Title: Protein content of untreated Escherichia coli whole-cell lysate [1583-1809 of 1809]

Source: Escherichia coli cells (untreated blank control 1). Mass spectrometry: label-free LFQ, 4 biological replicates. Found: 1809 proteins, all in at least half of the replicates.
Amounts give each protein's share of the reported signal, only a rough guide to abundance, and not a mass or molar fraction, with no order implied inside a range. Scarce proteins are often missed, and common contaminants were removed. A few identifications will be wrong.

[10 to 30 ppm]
gene name	name
argD	Acetylornithine/succinyldiaminopimelate aminotransferase
btsR	Transcriptional regulatory protein BtsR
chbB	PTS system N,N'-diacetylchitobiose-specific EIIB component
coaE	Dephospho-CoA kinase
cobT	Nicotinate-nucleotide--dimethylbenzimidazole phosphoribosyltransferase
cpxA	Sensor histidine kinase CpxA
dnaG	DNA primase
dtpB	Dipeptide and tripeptide permease B
fetB	Probable iron export permease protein FetB
fsaA	Fructose-6-phosphate aldolase 1
ftsK	DNA translocase FtsK
fucI	L-fucose isomerase
garL	5-keto-4-deoxy-D-glucarate aldolase
glpC	Anaerobic glycerol-3-phosphate dehydrogenase subunit C
glpF	Glycerol uptake facilitator protein
gltL	Glutamate/aspartate import ATP-binding protein GltL
hda	DnaA regulatory inactivator Hda
hdfR	HTH-type transcriptional regulator HdfR
iraP	Anti-adapter protein IraP
ispU	Ditrans,polycis-undecaprenyl-diphosphate synthase ((2E,6E)-farnesyl-diphosphate specific)
kup	Low affinity potassium transport system protein Kup
lacI	Lactose operon repressor
ldcC	Constitutive lysine decarboxylase
lsrG	(4S)-4-hydroxy-5-phosphonooxypentane-2,3-dione isomerase
lysP	Lysine-specific permease LysP
mazF	Endoribonuclease toxin MazF
menI	1,4-dihydroxy-2-naphthoyl-CoA hydrolase
mlc	DNA-binding transcriptional repressor Mlc
modF	ABC transporter ATP-binding protein ModF
mtfA	Mlc titration factor A
nagK	N-acetyl-D-glucosamine kinase
nirD	Nitrite reductase (NADH) small subunit
pabC	Aminodeoxychorismate lyase
pdeK	Probable cyclic di-GMP phosphodiesterase PdeK
pldB	Lysophospholipase L2
prlF	Antitoxin PrlF
rbn	Ribonuclease BN
recC	RecBCD enzyme subunit RecC
rep	ATP-dependent DNA helicase Rep
rutR	HTH-type transcriptional regulator RutR
sapD	Putrescine export system ATP-binding protein SapD
sufD	Iron-sulfur cluster assembly protein SufD
tatC	Sec-independent protein translocase protein TatC
treB	PTS system trehalose-specific EIIBC component
treR	HTH-type transcriptional regulator TreR
tusC	Protein TusC
ubiC	Chorismate pyruvate-lyase
waaJ	Lipopolysaccharide 1,2-glucosyltransferase
waaY	Lipopolysaccharide core heptose(II) kinase WaaY
wecF	TDP-N-acetylfucosamine:lipid II N-acetylfucosaminyltransferase
xseA	Exodeoxyribonuclease 7 large subunit
ybjD	Uncharacterized protein YbjD
ycgB	Uncharacterized protein YcgB
yciH	Uncharacterized protein YciH
ygaP	Thiosulfate sulfurtransferase YgaP
yidB	Uncharacterized protein YidB
yjfP	Esterase YjfP
ynfG	Probable anaerobic dimethyl sulfoxide reductase chain YnfG
ynjB	Protein YnjB
yqeG	Inner membrane transport protein YqeG
yqjI	Transcriptional regulator YqjI
zntB	Zinc transport protein ZntB

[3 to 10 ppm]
gene	name
aceB	Malate synthase A
adhP	Alcohol dehydrogenase, propanol-preferring
aes	Acetyl esterase
amiA	N-acetylmuramoyl-L-alanine amidase AmiA
amiB	N-acetylmuramoyl-L-alanine amidase AmiB
ampD	1,6-anhydro-N-acetylmuramyl-L-alanine amidase AmpD
ampH	D-alanyl-D-alanine-carboxypeptidase/endopeptidase AmpH
argB	Acetylglutamate kinase
aroL	Shikimate kinase 2
arsC	Arsenate reductase
artM	Arginine ABC transporter permease protein ArtM
astB	N-succinylarginine dihydrolase
atoC	Regulatory protein AtoC
barA	Signal transduction histidine-protein kinase BarA
basS	Sensor protein BasS
bhsA	Multiple stress resistance protein BhsA
ccmE	Cytochrome c-type biogenesis protein CcmE
ccmH	Cytochrome c-type biogenesis protein CcmH
ccp	Cytochrome c peroxidase Ccp
cdh	CDP-diacylglycerol pyrophosphatase
cecR	HTH-type transcriptional dual regulator CecR
clcA	H(+)/Cl(-) exchange transporter ClcA
csiE	Stationary phase-inducible protein CsiE
cysC	Adenylyl-sulfate kinase
dam	DNA adenine methylase
dauA	C4-dicarboxylic acid transporter DauA
dcuR	Transcriptional regulatory protein DcuR
dsbD	Thiol:disulfide interchange protein DsbD
ebgA	Evolved beta-galactosidase subunit alpha
envZ	Sensor histidine kinase EnvZ
epmB	L-lysine 2,3-aminomutase
fetA	Probable iron export ATP-binding protein FetA
fldB	Flavodoxin 2
flk	Flagellar regulator flk
fnr	Fumarate and nitrate reduction regulatory protein
frlR	Probable fructoselysine utilization operon transcriptional repressor
ftsB	Cell division protein FtsB
ftsW	Probable peptidoglycan glycosyltransferase FtsW
galR	HTH-type transcriptional regulator GalR
ggaR	HTH-type transcriptional regulator GgaR
glnL	Sensory histidine kinase/phosphatase NtrB
gsiD	Glutathione transport system permease protein GsiD
hexR	HTH-type transcriptional regulator HexR
holA	DNA polymerase III subunit delta
holB	DNA polymerase III subunit delta'
holC	DNA polymerase III subunit chi
hyaB	Hydrogenase-1 large chain
hypD	Hydrogenase maturation factor HypD
iap	Alkaline phosphatase isozyme conversion protein
iscA	Iron-binding protein IscA
kdpC	Potassium-transporting ATPase KdpC subunit
kdpE	KDP operon transcriptional regulatory protein KdpE
kduD	2-dehydro-3-deoxy-D-gluconate 5-dehydrogenase
kefC	Glutathione-regulated potassium-efflux system protein KefC
kefF	Glutathione-regulated potassium-efflux system ancillary protein KefF
kefG	Glutathione-regulated potassium-efflux system ancillary protein KefG
lacZ	Beta-galactosidase
livJ	Leu/Ile/Val-binding protein
lysR	Transcriptional activator protein LysR
matP	Macrodomain Ter protein
menA	1,4-dihydroxy-2-naphthoate octaprenyltransferase
miaB	tRNA-2-methylthio-N(6)-dimethylallyladenosine synthase
mltG	Endolytic murein transglycosylase
mrdB	Peptidoglycan glycosyltransferase MrdB
mscM	Miniconductance mechanosensitive channel MscM
murJ	Lipid II flippase MurJ
nanM	N-acetylneuraminate epimerase
narU	Nitrate/nitrite transporter NarU
narZ	Respiratory nitrate reductase 2 alpha chain
norR	Anaerobic nitric oxide reductase transcription regulator NorR
nsrR	HTH-type transcriptional repressor NsrR
nudL	Uncharacterized Nudix hydrolase NudL
nuoK	NADH-quinone oxidoreductase subunit K
ogt	Methylated-DNA--protein-cysteine methyltransferase
oppB	Oligopeptide transport system permease protein OppB
panF	Sodium/pantothenate symporter
pdeA	Probable cyclic di-GMP phosphodiesterase PdeA
phoB	Phosphate regulon transcriptional regulatory protein PhoB
pncB	Nicotinate phosphoribosyltransferase
potF	Putrescine-binding periplasmic protein PotF
pqqU	Pyrroloquinoline quinone transporter
pspC	Phage shock protein C
pspF	Psp operon transcriptional activator
pstC	Phosphate transport system permease protein PstC
purF	Amidophosphoribosyltransferase
putP	Sodium/proline symporter
qorB	Quinone oxidoreductase 2
qseC	Sensor protein QseC
rbsA	Ribose import ATP-binding protein RbsA
recR	Recombination protein RecR
rlmD	23S rRNA (uracil(1939)-C(5))-methyltransferase RlmD
rluA	Dual-specificity RNA pseudouridine synthase RluA
rnhA	Ribonuclease HI
rseA	Anti-sigma-E factor RseA
rsmJ	Ribosomal RNA small subunit methyltransferase J
rssB	Regulator of RpoS
rstB	Sensor protein RstB
sanA	Protein SanA
sapF	Putrescine export system ATP-binding protein SapF
sbcD	Nuclease SbcCD subunit D
sufE	Cysteine desulfuration protein SufE
tag	DNA-3-methyladenine glycosylase 1
tamA	Translocation and assembly module subunit TamA
tdcG	L-serine dehydratase TdcG
ubiX	Flavin prenyltransferase UbiX
uidR	HTH-type transcriptional regulator UidR
uxaB	Altronate oxidoreductase
waaC	Lipopolysaccharide heptosyltransferase 1
wecD	dTDP-fucosamine acetyltransferase
yacC	Uncharacterized protein YacC
yafD	UPF0294 protein YafD
yafO	mRNA interferase toxin YafO
yaiA	Uncharacterized protein YaiA
ybaL	Putative cation/proton antiporter YbaL
ybaT	Inner membrane transport protein YbaT
ybiJ	Uncharacterized protein YbiJ
ybjI	5-amino-6-(5-phospho-D-ribitylamino)uracil phosphatase YbjI
ybjL	Putative transport protein YbjL
ycjF	UPF0283 membrane protein YcjF
ycjG	L-Ala-D/L-Glu epimerase
ydjY	Uncharacterized protein YdjY
yebO	Uncharacterized protein YebO
yegR	Uncharacterized protein YegR
yejF	Uncharacterized ABC transporter ATP-binding protein YejF
yfaZ	Outer membrane protein YfaZ
yfcG	Disulfide-bond oxidoreductase YfcG
yfhG	Uncharacterized protein YfhG
yfiB	Putative lipoprotein YfiB
yfiC	tRNA1(Val) (adenine(37)-N6)-methyltransferase
ygdG	Flap endonuclease Xni
ygeR	Uncharacterized lipoprotein YgeR
ygeY	Uncharacterized protein YgeY
yghB	Inner membrane protein YghB
yhjG	AsmA family protein YhjG
yigI	Medium/long-chain acyl-CoA thioesterase YigI
ykgG	Uncharacterized protein YkgG
yniB	Uncharacterized protein YniB
yoaC	Uncharacterized protein YoaC
yobH	Uncharacterized protein YobH
yohF	Uncharacterized oxidoreductase YohF
ypeA	Acetyltransferase YpeA
yqiA	Esterase YqiA
yraR	Putative NAD(P)-binding protein YraR
yrdD	Uncharacterized protein YrdD
yrfF	Putative membrane protein IgaA homolog

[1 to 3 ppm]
gene	name
cycA	D-serine/D-alanine/glycine transporter
fdnH	Formate dehydrogenase, nitrate-inducible, iron-sulfur subunit
gluQ	Glutamyl-Q tRNA(Asp) synthetase
leuB	3-isopropylmalate dehydrogenase
lsrR	Transcriptional regulator LsrR
mqo	Malate:quinone oxidoreductase
narJ	Nitrate reductase molybdenum cofactor assembly chaperone NarJ
nrfA	Cytochrome c-552
rcsC	Sensor histidine kinase RcsC
recB	RecBCD enzyme subunit RecB
rimI	[Ribosomal protein bS18]-alanine N-acetyltransferase
ruvB	Holliday junction branch migration complex subunit RuvB
sixA	Phosphohistidine phosphatase SixA
tilS	tRNA(Ile)-lysidine synthase
trpC	Tryptophan biosynthesis protein TrpCF
uspB	Universal stress protein B
ybeM	Putative protein YbeM
ykgM	Large ribosomal subunit protein bL31B
ynbE	Outer membrane lipoprotein YnbE
yodB	Cytochrome b561 homolog 1